Akap3, A-kinase anchor protein 3 in Mus musculus [O88987]

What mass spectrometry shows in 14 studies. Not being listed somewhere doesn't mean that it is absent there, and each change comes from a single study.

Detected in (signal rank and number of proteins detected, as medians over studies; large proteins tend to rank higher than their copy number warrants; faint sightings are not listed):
* testis: #160 of 4000 (8 studies, middle half 120 to 310)
* sperm: #570 of 4600 (2 studies, 52 to 1100)
* round spermatids: #1100 of 6100 (2 studies)

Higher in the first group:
* round spermatids vs late diplotene spermatocytes — sorted male germ cells from mouse testis — 140-fold (n=3)
* zygotene vs leptotene spermatocytes — sorted male germ cells from mouse testis — 29-fold (n=3)

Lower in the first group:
* Tmem232 knockout vs wild type — sperm from the cauda epididymis of 8-week-old male mice — 2.4-fold (n=3)
* early pachytene vs zygotene spermatocytes — sorted male germ cells from mouse testis — 6.3-fold (n=3)
* human aromatase overexpression (AROM+) vs wild type — testis of 11-month-old male mice — 3-fold (n=3)
* Mov10l1 conditional knockout vs littermate control — testes of adult mice — 42-fold (n=5)
* NHWD870 (4 mg/kg, 3 weeks) vs untreated — testis of six-week-old male C57 mice — 2.1-fold (n=3)